# USP1 (Ubiquitin carboxyl-terminal hydrolase 1) in Homo sapiens

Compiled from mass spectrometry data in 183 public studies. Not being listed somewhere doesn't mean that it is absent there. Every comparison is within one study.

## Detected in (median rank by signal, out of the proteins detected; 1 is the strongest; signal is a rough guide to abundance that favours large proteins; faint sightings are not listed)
• PEO1 cells	rank 1100 of 6300 (1 study)
• OV81.2 cells	rank 1600 of 7200 (1 study)
• K029A cells	rank 1800 of 6600 (1 study)
• RKO cells	rank 2100 of 7300 (3 studies, 2100 to 3900)
• OCI-Ly1 cells	rank 2300 of 7900 (1 study)
• Flp-In T-REx 293 cells	rank 2400 of 8300 (1 study)
• BE(2)-C cells	rank 2400 of 7400 (1 study)
• OV231 cells	rank 2500 of 7200 (1 study)
• Flp-In 293 cells	rank 2600 of 7700 (1 study)
• fibroblasts	rank 2700 of 7600 (1 study)
• SCaBER cells	rank 2600 of 5400 (1 study)
• 1321N1 cells	rank 3700 of 11000 (1 study)
• HEK293T cells	rank 3100 of 7300 (16 studies, middle half 2200 to 4100)
• SK-MEL-28 cells	rank 3800 of 11000 (1 study)
• NALM-6 cells	rank 3300 of 8100 (1 study)
• KBM-7 cells	rank 3200 of 7500 (1 study)
• SK-MEL-147 cells	rank 3300 of 8000 (1 study)
• HPB-ALL cells	rank 2100 of 3200 (1 study)
• PANC-1 cells	rank 3300 of 7800 (1 study)
• HCT116 cells	rank 3800 of 9900 (2 studies, 2500 to 5100)
• KYSE-270 cells	rank 3500 of 8300 (1 study)
• embryoid bodies	rank 3300 of 7200 (1 study)
• MNT-1 cells	rank 2400 of 3600 (1 study)
• Jurkat cells	rank 3600 of 8100 (4 studies, 1800 to 5800)
• COR-L24 cells	rank 3700 of 8500 (1 study)
• LPS141 cells	rank 3700 of 8200 (1 study)
• U937 cells	rank 3500 of 7300 (1 study)
• OVCAR-8 cells	rank 3300 of 6600 (1 study)
• SUM159PT cells	rank 3500 of 7200 (1 study)
• U2OS cells	rank 3700 of 7700 (4 studies, 2700 to 5300)
• OVCAR-3 cells	rank 3900 of 8700 (2 studies, 1700 to 6100)
• HEK293 cells	rank 3700 of 7700 (18 studies, middle half 3100 to 4800)
• MDA-MB-231 cells	rank 3700 of 7700 (3 studies, 3400 to 6200)
• LM2 cells	rank 3700 of 7400 (1 study)
• UM-UC-3 cells	rank 3200 of 5200 (1 study)
• A375 cells	rank 3900 of 7400 (4 studies, 740 to 4100)
• T-ALL cells	rank 4000 of 7500 (1 study)
• SEM cells	rank 4200 of 8100 (1 study)
• MDA-MB-468 cells	rank 4900 of 11000 (1 study)
• K562 cells	rank 4000 of 7100 (9 studies, middle half 3200 to 4200)
• Huh7 cells	rank 4600 of 9200 (2 studies, 4100 to 5100)
• TEX cells	rank 4000 of 6800 (1 study)
• LS180 cells	rank 5000 of 11000 (1 study)
• induced pluripotent stem cells	rank 4300 of 7900 (4 studies, 2300 to 6300)
• HFFF-TERT fibroblasts (Homo sapiens with Vaccinia virus)	rank 3700 of 5800 (1 study)
• HT-29 cells	rank 4300 of 8000 (2 studies, 3300 to 5400)
• MOLT-4 cells	rank 3400 of 5000 (1 study)
• HT-1080 cells	rank 4600 of 8900 (1 study)
• JJN-3 cells	rank 4500 of 8400 (1 study)
• SH-SY5Y cells	rank 4700 of 9400 (5 studies, 2100 to 5700)
• HFFF-TERT fibroblasts	rank 3700 of 5700 (1 study)
• MCF7 cells	rank 4300 of 7500 (2 studies, 3200 to 5400)
• ovarian clear cell carcinoma cells	rank 3900 of 6100 (1 study)
• MM.1S cells	rank 4600 of 8300 (1 study)
• HL-60 cells	rank 3800 of 5600 (2 studies, 3600 to 4000)
• lymphoma cell lines	rank 4800 of 9100 (1 study)
• cancer cell lines	rank 4300 of 7300 (1 study)
• HAP1 cells	rank 4400 of 7600 (5 studies, 2600 to 4500)
• HEK293 Flp-In cells	rank 4700 of 8400 (1 study)
• SU.86.86 cells	rank 4600 of 7900 (1 study)
• A673 cells	rank 4100 of 6300 (1 study)
• 1BR3-hTERT cells	rank 4500 of 7400 (1 study)
• NCI-H929 cells	rank 4800 of 8500 (1 study)
• SW480 cells	rank 4600 of 7900 (3 studies, 3800 to 5100)
• TIG-3 cells	rank 4300 of 6700 (1 study)
• colon cancer cells	rank 4100 of 6100 (1 study)
• GP2d cells	rank 4300 of 6700 (1 study)
• HaCaT cells	rank 4600 of 7500 (2 studies, 3500 to 5800)
• KM12SM cells	rank 4400 of 6700 (1 study)
• SNU-C5 cells	rank 4800 of 8000 (1 study)
• RC-K8 cells	rank 4800 of 7800 (1 study)
• SW620 cells	rank 4700 of 7300 (2 studies, 4400 to 4900)
• MD55A3 cells	rank 4800 of 7700 (1 study)
• renal proximal tubular epithelial cells (Homo sapiens with BK polyomavirus)	rank 4800 of 7500 (1 study)
• BT-549 cells	rank 4800 of 7500 (1 study)
• T-REx-293 cells	rank 5300 of 8900 (1 study)
• SNU-C5 cells (Homo sapiens with Escherichia coli)	rank 5300 of 9100 (1 study)
• Merkel cell carcinoma xenograft tumor (Homo sapiens with Mus musculus)	rank 5800 of 11000 (1 study)
• BLM cells	rank 4900 of 7700 (1 study)
• SK-MEL-2 cells	rank 5000 of 8000 (1 study)
• Ewing sarcoma cells	rank 4800 of 7300 (1 study)
• 293T cells (Homo sapiens with Severe acute respiratory syndrome coronavirus 2)	rank 4900 of 7600 (1 study)
• 293T cells	rank 5000 of 7600 (1 study)
• embryonic stem cells	rank 5500 of 9300 (2 studies, 5500 to 5600)
• NCI-H1568 cells	rank 4900 of 7200 (1 study)
• NCI-H1975 cells	rank 5200 of 7900 (1 study)
• Huh7 cells (Homo sapiens with Severe acute respiratory syndrome coronavirus 2)	rank 5100 of 7600 (1 study)
• Mast97 cells	rank 5500 of 8700 (1 study)
• NCI-H2030 cells	rank 5200 of 7900 (1 study)
• renal proximal tubular epithelial cells	rank 5200 of 7500 (1 study)
• melanoma cells	rank 5200 of 7400 (1 study)
• A431 cells	rank 5400 of 7900 (1 study)
• HMC3 cells	rank 5500 of 8100 (2 studies, 5400 to 5600)
• D283 Med cells	rank 6400 of 9600 (1 study)
• NCI-H660 cells	rank 6500 of 9500 (1 study)

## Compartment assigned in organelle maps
• nucleus	NCI-H1975 cells, NCI-H2009 cells, NCI-H727 cells, Flp-In 293 cells, HEK293 cells
• nucleosol	HCC827 cells, MCF7 cells, NCI-H322 cells

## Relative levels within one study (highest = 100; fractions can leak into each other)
• CAL-51 cells 100, HCC1143 cells 52, MCF7 cells 50, BT-20 cells 48, down to HCC1419 cells 34
• embryoid bodies 100, induced pluripotent stem cells 81, foreskin fibroblasts 35
• RKO cells 100, induced pluripotent stem cells 73, HT-29 cells 55
• HPB-ALL cells 100, Jurkat cells 80, A3 cells 68, PF-382 cells 66, down to COG-LL-355h cells 33
• HEK293T cells 100, Jurkat cells 42, SK-N-AS cells 28, CAL-33 cells 25
• HEK293T cells 100, U2OS cells 58, RPE1 cells 43, HCT116 cells 33
• SK-MEL-147 cells 100, LPS141 cells 84, Jurkat cells 41, SK-MEL-2 cells 40, down to MCF7 cells 23
• fractions of HEK293T cells: whole 100, microsomes 70, REEP5-positive ER membrane vesicles 42

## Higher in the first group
• EBV infection (2 days) vs uninfected — primary B cells isolated from human peripheral blood and cultured — 2.1x (n=3)
• EBV infection (4 days) vs uninfected — primary B cells isolated from human peripheral blood and cultured — 3x (n=3)
• EBV infection (7 days) vs uninfected — primary B cells isolated from human peripheral blood and cultured — 2.7x (n=3)
• EBV infection (14 days) vs uninfected — primary B cells isolated from human peripheral blood and cultured — 2.1x (n=3)
• EBV infection (28 days) vs uninfected — primary B cells isolated from human peripheral blood and cultured — 1.7x (n=3)
• MG132 vs DMSO in complete medium — human HEK293T cells — 2.6x (n=4)
• MG132 vs DMSO in cysteine-free medium — human HEK293T cells — 2.2x (n=4)
• MG132 (from 2 h after infection) vs no MG132, in vaccinia virus infection at 12 h — human HFFF-TERT fibroblasts — 1.3x (n=3)
• day 1 vs day 0 of neuronal differentiation — H9 human embryonic stem cells differentiating into induced neurons by NGN2 induction — 1.4x (n=2)
• pitavastatin plus GGPP vs pitavastatin alone, in BRAF-inhibitor resistant cells — human K029A melanoma cells — 1.6x (n=3)
• large cell neuroendocrine carcinoma vs adenocarcinoma — early-stage non-small cell lung cancer tumours — 2x (n=10)
• cisplatin-resistant vs cisplatin-sensitive — human MDA-MB-231 triple-negative breast cancer cells — 1.5x (n=3)
• 12 h after enzymatic dissociation vs undissociated monolayer — human induced pluripotent stem cell-derived retinal pigment epithelium monolayers — 1.4x (n=3)

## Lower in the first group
• 6 Gy irradiation (48 h) vs untreated, in PBRM1 knockout cells — human 1BR3-hTERT immortalized fibroblasts — 2.4x (n=2)
• vemurafenib (24 h) vs untreated — human A375 melanoma cells — 1.8x (n=3)
• gefitinib (48 h) vs untreated, both with control siRNA — human A431 epidermoid carcinoma cells — 1.6x (n=3)
• gefitinib (48 h) vs untreated, both with BCL6 siRNA — human A431 epidermoid carcinoma cells — 1.4x (n=3)
• A. baumannii outer membrane vesicles (100 μg/ml, 3 h) vs PBS — human A549 lung epithelial cells — 1.8x (n=5)
• SARS-CoV-2 infection (24 h) vs uninfected — human A549-ACE2 cells — 1.7x (n=2)
• covalent PIN1 inhibitor CL41 vs DMSO — cultured human cells — 1.5x (n=2)
• covalent PIN1 inhibitor CL71 vs DMSO — cultured human cells — 1.4x (n=2)
• cysteine vs untreated — human cultured cells — 2.2x (n=3)
• 14 days of differentiation (PBS) vs undifferentiated — human neural stem cells differentiated in culture for 14 days vs human neural stem cells in culture — 2.1x (n=3)
• doxycycline-induced EWSR1-ERG knockdown vs untreated — human EW-3 Ewing sarcoma cells with doxycycline-inducible EWSR1-ERG shRNA — 2.4x (n=3)
• FLAG-UPF3A overexpression vs wild type — human HEK293 cells — quantified only in wild type (n=4)
• BI03058451 (1 µM, 24 h) vs DMSO — human HEK293 cells — 1.5x (n=3)
• cycloheximide (100 µg/ml, 24 h) vs DMSO — human HEK293 cells — 1.5x (n=3)
• CC-885 (1 µM, 24 h) vs DMSO — human HEK293 cells — 1.4x (n=3)
• COX6B1 knockout vs wild type — human HEK293 cells — quantified only in Wild type (n=3)
• hypoxia (1% O2, 1 week) vs normoxia (21% O2) — human HEK293 wild-type cells — 2.8x (n=3)
• doxycycline-induced SPG7 E409Q vs uninduced (DMSO) — human HEK cells with inducible His-tagged SPG7 — 1.8x (n=5)
• chronic heat stress 39 °C for 1 day vs 37 °C, Hsp90α knockout — human HEK293T cells — 1.5x (n=3)
• cPDS vs untreated — human HEK293T cells — 1.5x (n=5)
• DMAC1 knockout vs wild type — human HEK293T cells — 2.4x (n=3)
• diclofenac plus interleukin-6 vs interleukin-6 alone — human HepG2 hepatoma cells — 1.7x (n=3)
• diclofenac vs DMSO vehicle — human HepG2 hepatoma cells — 2.2x (n=3)
• vaccinia virus 18 h vs 18 h mock — human HFFF-TERT fibroblasts — 2x (n=3)
• MVA infection (12 h) vs mock-infected — human HFFF-TERT telomerase-immortalised foreskin fibroblasts — 1.7x (n=2)
• MVA infection (18 h) vs mock-infected — human HFFF-TERT telomerase-immortalised foreskin fibroblasts — 2x (n=2)
• MVA infection with cytosine arabinoside (18 h) vs mock-infected — human HFFF-TERT telomerase-immortalised foreskin fibroblasts — 1.5x (n=2)
• venetoclax-azacitidine resistant subline vs parental — human HL-60 acute myeloid leukemia cells — 1.6x (n=4)
• RSL3 vs vehicle (DMSO) — human HT-1080 fibrosarcoma cells — 1.4x (n=3)
• 10 mM FAC with copper vs untreated — human Huh7 hepatoma cells — 1.5x (n=4)
• replicative senescent vs proliferative — NP-40-insoluble fraction of human IMR90 lung fibroblasts — 2.2x (n=4)
• replicative senescent vs proliferative — total lysate of human IMR90 lung fibroblasts — quantified only in Proliferative (n=4)
• Inflachromene (5 days) vs untreated — proliferative early-passage human IMR90 lung fibroblasts — quantified only in untreated (n=3)
• DMAG-17 (3 days) vs untreated — proliferative early-passage human IMR90 lung fibroblasts — 2.6x (n=3)
• serum starvation (0.01% FBS, 1 day) vs complete medium — proliferative early-passage human IMR90 lung fibroblasts — quantified only in untreated (n=3)
• hydrogen peroxide (2 h, lysed 24 h later) vs untreated — proliferative early-passage human IMR90 lung fibroblasts — quantified only in untreated (n=3)
• replicative senescence vs proliferative cells — human IMR90 lung fibroblasts — 2x (n=4)
• replicative senescence vs proliferative — human IMR90 lung fibroblasts — 1.6x (n=4)
• replicative senescence vs proliferative, both treated with 8 uM Bortezomib for 4 h — human IMR90 lung fibroblasts — 1.6x (n=4)
• induced hepatocytes vs iPSCs, both control — induced hepatocytes differentiated from human iPSCs in culture vs human induced pluripotent stem cells — quantified only in iPSC control (n=5)
• Ngn2-induced neurons (18 days) vs hiPSCs — human hiPSC-derived Ngn2-induced neurons vs human hiPSCs — 15x (n=2)
• day 4 vs day 0 of neuronal differentiation — H9 human embryonic stem cells differentiating into induced neurons by NGN2 induction — 1.4x (n=2)
• day 6 vs day 0 of neuronal differentiation — H9 human embryonic stem cells differentiating into induced neurons by NGN2 induction — 1.3x (n=2)
• day 8 vs day 0 of neuronal differentiation — H9 human embryonic stem cells differentiating into induced neurons by NGN2 induction — 2.2x (n=2)
• day 10 vs day 0 of neuronal differentiation — H9 human embryonic stem cells differentiating into induced neurons by NGN2 induction — 2x (n=2)
• day 12 vs day 0 of neuronal differentiation — H9 human embryonic stem cells differentiating into induced neurons by NGN2 induction — 2x (n=2)
• day 7 of neuronal induction vs undifferentiated iPSCs — human iPSC-derived cells carrying doxycycline-inducible NGN2, cultured feeder-free — quantified only in iPSC (n=3)
• day 14 of neuronal induction vs undifferentiated iPSCs — human iPSC-derived cells carrying doxycycline-inducible NGN2, cultured feeder-free — 4x (n=3)
• day 7 of neuronal differentiation vs undifferentiated iPSCs — human KOLF2.1J iPSCs differentiated into neurons in culture — 2.1x (n=5)
• pitavastatin (24 h) vs DMSO, in BRAF-inhibitor resistant cells — human K029A melanoma cells — 1.9x (n=3)
• pitavastatin (24 h) vs DMSO, in LacZ-expressing cells — chronically BRAF-inhibitor adapted human K029A melanoma cells — 1.4x (n=3)
• IFNγ (250 U/ml, 48 h) vs untreated — human MD55A3 melanoma cells — quantified only in Untreated (n=2)
• CD44 siRNA knockdown vs control — human MDA-MB-231 breast cancer cells — 1.8x (n=3)
• palbociclib (7 days) vs DMSO, in serum-containing medium — human MDA-MB-231 breast cancer cells — 2.8x (n=2)
• palbociclib (7 days) vs DMSO, serum-free medium for the last 24 h — human MDA-MB-231 breast cancer cells — 2.4x (n=3)
• radioresistant vs parental (radiosensitive) — human MDA-MB-231 triple-negative breast cancer cells — 2.9x (n=3)
• palbociclib (24 h) vs DMSO — human MM.1S multiple myeloma cells — 2.1x (n=2)
• YKL-06-102 (24 h) vs DMSO — human MM.1S multiple myeloma cells — 1.8x (n=2)
• IFN-γ (24 h) vs no IFN-γ, both with negative control siRNA — human NCI-H1944 lung adenocarcinoma cells — 1.5x (n=3)
• IFN-γ (48 h) vs no IFN-γ, both with negative control siRNA — human NCI-H1944 lung adenocarcinoma cells — 2x (n=3)
• IFN-γ (24 h) vs no IFN-γ, both with PTP4A1 siRNA — human NCI-H1944 lung adenocarcinoma cells — 1.9x (n=3)
• IFN-γ (48 h) vs no IFN-γ, both with PTP4A1 siRNA — human NCI-H1944 lung adenocarcinoma cells — 2.2x (n=3)
• compound T (48 h) vs DMSO — human NCI-H660 cells — 1.8x (n=3)
• doxycycline-induced CDS2 knockout vs DMSO vehicle — human OMM2.5 uveal melanoma cells expressing Cas9 with a doxycycline-inducible CDS2 sgRNA — 2.2x (n=3)
• MEK inhibitor (72 h) vs DMSO — human high-grade serous ovarian cancer cells — quantified only in DMSO (n=3)
• PRLX-93936 (500 nM, 10 h) vs DMSO — human PANC-1 pancreatic cancer cells — 1.6x (n=3)
• RMC-7977 (24 h) vs DMSO — human PANC-1 pancreatic cancer cells — 1.6x (n=3)
• RMC-7977 (168 h) vs DMSO — human PANC-1 pancreatic cancer cells — 1.6x (n=3)
• 5 uM brequinar (7 days) vs DMSO — human PaTu-8902 pancreatic cancer cells — 1.4x (n=3)
• 5 uM brequinar (24 h) vs DMSO — human PaTu-8988T pancreatic cancer cells — 2x (n=3)
• compound T (48 h) vs DMSO — human PC3 cells — quantified only in PC3 DMSO (n=3)
• FT671 vs DMSO, undifferentiated — human SH-SY5Y neuroblastoma cells — 3.6x (n=3)
• differentiation for 10 days vs undifferentiated, wild type — human SH-SY5Y neuroblastoma cells — quantified only in WT undifferentiated (n=3)
• doxycycline-induced EWSR1-FLI1 knockdown vs untreated — human SK-ES-1 Ewing sarcoma cells with doxycycline-inducible EWSR1-FLI1 shRNA — 1.7x (n=3)
• hypoxia vs normoxia, both at pH 7.4 — human SW1222 colorectal cancer cells — 1.6x (n=3)
• hypoxia vs normoxia, both at pH 6.4 — human SW1222 colorectal cancer cells — 2.7x (n=3)
• acidic pH 6.4 vs pH 7.4, both in hypoxia — human SW1222 colorectal cancer cells — 2.1x (n=3)
• MVA infection (12 h) vs mock-infected (12 h) — PMA-differentiated human THP-1 macrophages — 3.3x (n=2)
• MVA infection with cytosine arabinoside (12 h) vs mock-infected (12 h) — PMA-differentiated human THP-1 macrophages — 2.5x (n=2)
• temozolomide for 3 days vs untreated — human U251 glioblastoma cells under continuous temozolomide treatment — 1.5x (n=5)
• temozolomide for 6 days vs untreated — human U251 glioblastoma cells under continuous temozolomide treatment — 1.9x (n=5)
• Nutlin-3a (24 h) vs DMSO, in parental cells — human U2OS osteosarcoma cells — 5.6x (n=10)
• Nutlin-3a (24 h) vs DMSO, in RFX7 knock-out cells — human U2OS osteosarcoma cells — 7.8x (n=10)
• EL133 vs DMSO — human U2OS cells — 1.7x (n=4)

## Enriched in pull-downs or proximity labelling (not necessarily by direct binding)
• SH-SZT2 pull-down (starved) vs SH-GFP pull-down — anti-Strep pull-downs from human HEK293 Flp-In T-REx cells inducibly expressing SH-tagged bait — 16x (n=6)
• FLAG-Nup50 (aa 1-120) pull-down vs empty vector — anti-FLAG pull-downs from human HEK293T cells — quantified only in FLAG-Nup50 1-120 (n=3)
• MAFG miniTurbo pull-down (DMSO) vs NLS-miniTurbo control — streptavidin pull-downs of biotinylated proteins from human HEK293T cells expressing miniTurbo fusions — 19x (n=2)
• TurboID-TRIM52 pull-down vs TurboID-EGFP pull-down, both with epoxomicin — streptavidin pull-downs of biotinylated proteins from human RKO cells expressing TurboID-TRIM52 vs streptavidin pull-downs of biotinylated proteins from human RKO cells expressing TurboID-EGFP — 4x (n=3)

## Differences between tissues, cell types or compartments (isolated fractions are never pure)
• immortalized HCMEC/D3 cells vs primary HBMVEC — Homo sapiens — 3.6x higher (n=3)
• nuclear fraction vs cytoplasmic fraction — Homo sapiens HEK293F cells — 3.2x higher (n=4)
• microsomes vs cell lysate — human HEK293T cells expressing cleavable epitope-tagged REEP5 — 1.4x lower (n=3)
• HT-29 cells vs iPSCs — Homo sapiens — 1.3x lower (n=3)
• RKO cells vs iPSCs — Homo sapiens — 1.3x higher (n=3)

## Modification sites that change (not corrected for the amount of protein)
• K360 acetylation (O94782): MS-275 (3 µM, 24 h) vs untreated — human HAP1 cells — 1.4x lower (n=3)
• S16 phosphorylation (O94782): 10% serum (10 min) vs untreated — human DLD-1 cells — 13x lower (n=4)
• S292 phosphorylation (O94782): cisplatin for 24 h vs untreated, V5 control cells — human OVCAR5 ovarian cancer cells — 3.1x lower (n=4)
• S292 phosphorylation (O94782): DYRK1A(WT)-SFB overexpression vs parental — human RPE-1 retinal pigment epithelial cells — 2.4x lower (n=4)
• S292 phosphorylation (O94782): kinase-dead DYRK1A(K188R)-SFB vs wild-type DYRK1A-SFB overexpression — human RPE-1 retinal pigment epithelial cells — 2.7x higher (n=4)
• S313 phosphorylation (O94782): MRTX1257 (72 h) vs DMSO — human NCI-H358 lung cancer cells — 1.9x higher (n=4)
• S313 phosphorylation (O94782): 500 nM HSND80 (4 h) vs DMSO — human MDA-MB-231 breast cancer cells — 1.7x lower (n=4)
• S313 phosphorylation (O94782): MRTX1257 (24 h) vs DMSO — human MIA PaCa-2 pancreatic cancer cells — 2x lower (n=4)
• S313 phosphorylation (O94782): cisplatin for 24 h vs untreated, V5 control cells — human OVCAR5 ovarian cancer cells — 2x lower (n=4)
• S313 phosphorylation (O94782): cisplatin for 24 h vs untreated, V5-CT45 cells — human OVCAR5 ovarian cancer cells — 3x lower (n=4)
• S313 phosphorylation (O94782): vvDD-IL2 vaccinia virus infection vs mock — human PANC-1 pancreatic carcinoma cells — 1.4x lower (n=4)
• S313 phosphorylation (O94782): copanlisib (24 h) vs vehicle control (24 h) — human pancreatic ductal adenocarcinoma cells — 1.9x lower (n=3)
• S313 phosphorylation (O94782): copanlisib plus subasumstat (24 h) vs vehicle control (24 h) — human pancreatic ductal adenocarcinoma cells — 1.8x lower (n=3)
• S313 phosphorylation (O94782): DYRK1A(WT)-SFB overexpression vs parental — human RPE-1 retinal pigment epithelial cells — 2.9x lower (n=4)
• S313 phosphorylation (O94782): kinase-dead DYRK1A(K188R)-SFB vs wild-type DYRK1A-SFB overexpression — human RPE-1 retinal pigment epithelial cells — 2.8x higher (n=4)
• S313 phosphorylation (O94782): 4 days vs 0 min of differentiation — human pluripotent stem cells differentiating into cerebral organoids — 1.3x lower (n=4)
• S313 phosphorylation (O94782): 8 days vs 0 min of differentiation — human pluripotent stem cells differentiating into cerebral organoids — 1.6x lower (n=4)
• S313 phosphorylation (O94782): LB-100 (4 µM, 12 h) vs untreated — human SW-480 colorectal adenocarcinoma cells — 1.9x lower (n=4)
• S327 phosphorylation (O94782): 30 min anti-IgM stimulation vs unstimulated, both with DMSO solvent — human BL-2 Burkitt lymphoma cells — 2.5x lower (n=2)
• S327 phosphorylation (O94782): MRTX1257 (24 h) vs DMSO — human NCI-H358 lung cancer cells — 2.6x lower (n=4)
• S327 phosphorylation (O94782): 10% serum (10 min) vs untreated — human HaCaT cells — 1.9x lower (n=4)
• S327 phosphorylation (O94782): MRTX1257 (24 h) vs DMSO — human MIA PaCa-2 pancreatic cancer cells — 3.3x lower (n=4)
• S327 phosphorylation (O94782): vvDD-IL2 vaccinia virus infection vs mock — human PANC-1 pancreatic carcinoma cells — 2x lower (n=4)
• S327 phosphorylation (O94782): copanlisib (24 h) vs vehicle control (24 h) — human pancreatic ductal adenocarcinoma cells — 2.1x lower (n=3)
• S327 phosphorylation (O94782): 4 days vs 0 min of differentiation — human pluripotent stem cells differentiating into cerebral organoids — 1.4x lower (n=4)
• S327 phosphorylation (O94782): 8 days vs 0 min of differentiation — human pluripotent stem cells differentiating into cerebral organoids — 1.9x lower (n=4)
• S42 phosphorylation (O94782): DYRK1A(WT)-SFB overexpression vs parental — human RPE-1 retinal pigment epithelial cells — 3.2x lower (n=4)
• S42 phosphorylation (O94782): kinase-dead DYRK1A(K188R)-SFB vs wild-type DYRK1A-SFB overexpression — human RPE-1 retinal pigment epithelial cells — 3.5x higher (n=4)
• S475 phosphorylation (O94782): hypoxia and glucose deprivation vs normoxia and glucose-replete — human 5637 bladder cancer cells — quantified only in 5637 normoxia (n=3)
• S475 phosphorylation (O94782): SARS-CoV-2 infection (24 h) vs mock — human A549-ACE2 cells — 2.5x lower (n=3)
• S475 phosphorylation (O94782): orthochromatic stage vs polychromatophilic stage — FACS-sorted erythroid cells from in vitro differentiation of human CD34+ hematopoietic stem and progenitor cells — 3.3x lower (n=4)
• S475 phosphorylation (O94782): MRTX1257 (24 h) vs DMSO — human NCI-H358 lung cancer cells — 2.5x lower (n=4)
• S475 phosphorylation (O94782): tamoxifen-resistant (TAMR) vs parental, both serum-starved and unstimulated — human MCF7 breast cancer cells — 8.1x lower (n=3)
• S475 phosphorylation (O94782): MRTX1257 (24 h) vs DMSO — human MIA PaCa-2 pancreatic cancer cells — 1.8x lower (n=4)
• S475 phosphorylation (O94782): DYRK1B-SFB overexpression (doxycycline, 36 h) vs DYRK1B control line — human RPE1 epithelial cells — 1.3x lower (n=2)
• S475 phosphorylation (O94782): 4 days vs 0 min of differentiation — human pluripotent stem cells differentiating into cerebral organoids — 1.3x lower (n=4)
• S475 phosphorylation (O94782): 8 days vs 0 min of differentiation — human pluripotent stem cells differentiating into cerebral organoids — 1.7x lower (n=4)
• S655 phosphorylation (O94782): SCF (8 min) vs untreated — human skin-derived mast cells cultured from skin — 1.6x lower (n=3)
• S655 phosphorylation (O94782): SCF (30 min) vs untreated — human skin-derived mast cells cultured from skin — 2x lower (n=3)
• S655 phosphorylation (O94782): SCF (8 min) vs untreated — human skin-derived mast cells cultured from foreskin tissue — 1.6x lower (n=3)
• S655 phosphorylation (O94782): SCF (30 min) vs untreated — human skin-derived mast cells cultured from foreskin tissue — 2x lower (n=3)
• S67 phosphorylation (O94782): MRTX1257 (24 h) vs DMSO — human NCI-H358 lung cancer cells — 1.4x lower (n=4)
• S67 phosphorylation (O94782): calcium ionophore-derived EVs (30 min) vs PBS — human HMEC-1 microvascular endothelial cells — 1.8x lower (n=3)
• S67 phosphorylation (O94782): activation for 6 h vs unstimulated — human Jurkat T cells — 1.7x higher (n=3)
• S67 phosphorylation (O94782): DYRK1B-SFB overexpression (doxycycline, 36 h) vs DYRK1B control line — human RPE1 epithelial cells — 2.6x lower (n=2)
• S727 phosphorylation (O94782): brigatinib (2.5 µM, 24 h) vs untreated — human OVCAR-8 ovarian cancer cells — 1.4x lower (n=3)
• S768 phosphorylation (O94782): vvDD-IL2 vaccinia virus infection vs mock — human PANC-1 pancreatic carcinoma cells — 1.3x lower (n=4)
• T558 phosphorylation (O94782): 30 min anti-IgM stimulation vs unstimulated, both with DMSO solvent — human BL-2 Burkitt lymphoma cells — 1.4x lower (n=2)